# Lipids in the liver of pregnant mice after vehicle instillation into the trachea (negative-ion mode) (rows 1–241 of 482)

Pregnant mice at gestational day 17 received vehicle into the trachea under isoflurane anaesthesia, and their livers were collected two hours later. Lipids were extracted by chloroform–methanol partition and measured by reversed-phase chromatography with ion-mobility time-of-flight mass spectrometry in negative-ion mode, which favours acidic phospholipids and ceramides. These vehicle-treated animals are the reference group for a study of lung inflammation in late pregnancy.

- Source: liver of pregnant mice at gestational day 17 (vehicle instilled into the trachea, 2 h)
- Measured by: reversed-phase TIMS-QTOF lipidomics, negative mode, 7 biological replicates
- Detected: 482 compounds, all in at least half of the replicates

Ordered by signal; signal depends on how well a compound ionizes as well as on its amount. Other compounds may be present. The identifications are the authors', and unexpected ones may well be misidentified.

- PI 18:0_20:4
- PE 18:0_20:4
- PE 16:0_22:5
- PC 18:0_18:2
- Cer 18:1;O2/24:0
- PC 16:0_22:6
- Cer 18:1;O2/24:1
- PC 16:0_18:2
- Cer 18:1;O2/18:0
- PE 18:0_22:5
- PC 18:0_22:6
- PE 16:0_20:4
- PC 16:0_20:4
- PC 18:0_20:4
- PE 16:0_22:6
- PE 18:0_22:6
- PI 36:4
- LPC 16:0
- Cer 18:1;O2/22:0
- PC 36:1
- SM 20:1;O2/22:1
- SM 22:1;O2/18:0
- PE 18:0_18:2
- LPC 18:0
- SM 22:0;O2/20:1
- PC 16:0_22:5
- PE 16:0_18:2
- PG 18:1_20:4
- PC 16:0_16:0
- PE O-38:5
- PC 16:0_18:1
- Cer 18:1;O2/24:2
- SM 20:1;O2/21:0
- LPE 18:0
- PE O-36:5
- PG 44:12
- PE 18:1_20:4
- PS 18:0_20:4
- PS 18:0_22:6
- PC 18:2_18:2
- SL 18:0;O/16:0;O
- PC 18:0_22:5
- PE 18:0_22:4
- PS 16:0_22:6
- HexCer 40:1;O2
- PC 16:1_18:2
- LNAPE 22:5/N-18:1
- PC 36:5
- PG 18:2_22:6
- PG 20:4_22:6
- PC 16:1_22:6
- PG 18:2_22:4
- LPC 20:4
- PC 18:0_20:3
- PC 18:2_20:4
- HexCer 42:1;O2
- PC 16:0_18:0
- LPE 16:0
- PC 18:0_22:4
- PC 18:2_22:6
- HexCer 42:2;O2
- PE O-40:5
- PG 18:2_22:5
- PG 18:2_20:4
- PE 18:1_22:6
- LNAPE 20:4/N-17:0
- Cer 22:0;O2/19:2
- Cer 18:0;O2/16:1
- LPC 18:2
- Cer 19:0;O2/19:1
- PC 18:1_18:2
- PC 16:1_20:4
- SM 22:1;O2/16:0
- PG 18:1_22:5
- PG 44:11
- LPC 22:6
- PE O-16:1_22:6
- PC 18:1_22:6
- PC 17:0_20:4
- PG 20:4_22:5
- PG 44:10
- LNAPE 20:3/N-18:0
- PE O-16:0_22:6
- PG 16:0_18:2
- HexCer 18:1;O2/23:0
- PE O-18:1_22:6
- PC 18:2_18:3
- Cer 22:0;O2/18:2
- PG 18:1_18:2
- LNAPE 22:6/N-18:2
- PC 38:5
- PE 16:1_22:6
- LNAPE 18:2/N-18:1
- PG 18:2/18:2
- PG 20:3_22:5
- LPE 20:4
- PE 17:0_22:6
- PG 16:0_20:2
- PG 18:3_20:4
- HexCer 38:1;O2
- PG 16:0_18:1
- PC 36:2
- PI 17:0_20:4
- PE 16:1_20:4
- PI 16:0_22:6
- PC 14:0_18:2
- SL 17:0;O/15:0;O
- Cer 19:0;O2/21:2
- NAPE 22:5_18:0
- LPC 18:1
- PC 15:0_22:6
- SM 20:1;O2/16:0
- Docosahexaenoic acid
- PG 16:0_20:4
- PE O-18:1_22:5
- PI 40:6
- PG 18:3_22:6
- CL 18:2_18:2_18:2_18:2
- PE 18:2_20:4
- PS 38:5
- PC 15:0_20:4
- Cer 19:0;O2/20:1
- PC 14:0_20:4
- LPE 22:6
- PC 18:0_20:2
- PE O-20:1_22:6
- SM 20:1;O2/21:1
- SM 21:1;O2/19:1
- PC O-34:1
- PC 16:1_18:3
- SM 21:1;O2/18:0
- Cer 40:0;O2
- SM 20:1;O2/13:0
- PG 18:1/18:1
- Cer 19:0;O2/24:1
- SL 17:0;O/15:1;O
- PC O-28:2_22:6
- Cer 19:0;O2/24:2
- PG 16:1_18:1
- LPC 22:5
- NAPE 22:6_15:0
- PG O-34:1
- HexCer 34:1;O2
- PC 17:0_18:1
- Cer 42:0;O2
- Linoleic acid
- HexCer 42:3;O2
- PC 16:0_20:4;O
- PE O-18:2_22:4
- PS 16:0_20:0
- PE O-40:6
- Cer 20:0;O2/22:5
- PE O-18:2_22:6
- Cer 42:1;O3
- FA 22:5
- PC 20:4_22:6
- SL 17:0;O/16:1;O
- PE O-18:0_20:4 | seen in 5 of 7
- Cer 18:0;O2/18:0
- SL 16:0;O/16:0;O | seen in 6 of 7
- PE 16:0_22:6;O
- Cer 16:0;O2/24:3
- Cer 20:0;O2/20:0;O
- PC 17:0_18:2
- PC 16:0_16:1 | seen in 6 of 7
- LPI 18:0
- PC 23:0_16:4
- Cer 18:0;O2/17:0
- PS 18:0_20:3
- SM 15:1;O2/28:1
- Cer 42:0;O3
- NAPE 22:6_20:0
- PC O-36:4
- LNAPE 20:4/N-19:0
- Cer 18:0;O2/16:0
- PG 18:2_18:3
- FA 18:1
- LPE 18:1
- PE 16:0_18:0
- NAPE 20:3_18:0
- PC 18:3_22:6 | seen in 6 of 7
- NAPE 17:0_22:5
- PS 38:4
- LPC 17:0
- SM 18:0;O2/16:0
- PE O-18:1_18:2
- SM 14:0;O2/28:0
- PE O-40:4 | seen in 6 of 7
- PE 16:0_18:1
- NAPE 20:5_16:0 | seen in 4 of 7
- PS 20:1_22:6 | seen in 6 of 7
- PC 16:0_18:2;O
- LNAPE 22:4/N-18:0
- Cer 18:0;O2/24:4
- Cer 22:0;O2/19:0
- PC 16:0_18:3;O
- PG 16:1_18:2
- PC 16:0_22:6;O | seen in 6 of 7
- SM 19:1;O2/16:0
- CL 16:0_18:1_18:2_20:4
- Cer 20:0;O2/22:1;O
- PS 20:1_20:4
- PC O-38:5
- PE O-18:2_16:0
- PE 18:0_20:2
- PC 19:0_18:2
- PC 38:4 | seen in 5 of 7
- PG 18:0_18:0
- PC 17:0_22:5
- HexCer 40:0;O3
- LNAPE 20:4/N-16:0
- PC O-18:0_20:4
- LNAPE 20:4/N-18:2
- LPE O-18:1
- HexCer 42:0;O3
- PG O-34:2
- Cer 18:0;O2/20:0
- HexCer 42:1;O3
- PC 18:0_20:4;O
- PE O-18:0_22:4
- PE O-20:0_22:6
- Cer 20:0;O2/24:5
- LPC 18:3
- SL 18:0;O/16:1;O
- Cer 22:0;O2/19:0;O
- LPE 22:5
- PG 18:2_20:3
- NAPE 24:5_18:0
- SM 42:0;O3
- Cer 44:2;O2
- PC 14:0_16:0 | seen in 6 of 7
- PC 17:1_20:4
- Cer 15:0;O2/26:3
- PC O-34:0
- Cer 22:1;O2/20:1;O
- PC 42:6
- PS 17:0_20:4
- HexCer 22:1;O2/17:0
- Cer 22:1;O2/19:0;O
- PE O-18:1_18:1
- LNAPE 22:6/N-18:0 | seen in 6 of 7

Arachidonate- and docosapentaenoate-containing membrane phospholipids lead the list, especially PI 18:0_20:4, PE 18:0_20:4 and PE 16:0_22:5, as expected for hepatocyte membranes. Very-long-chain ceramides such as Cer 18:1;O2/24:0 and 24:1 rank high, reflecting the C24-preferring ceramide synthase active in liver. The species annotated PG 44:12 could equally be the isobaric lysosomal lipid BMP 22:6/22:6.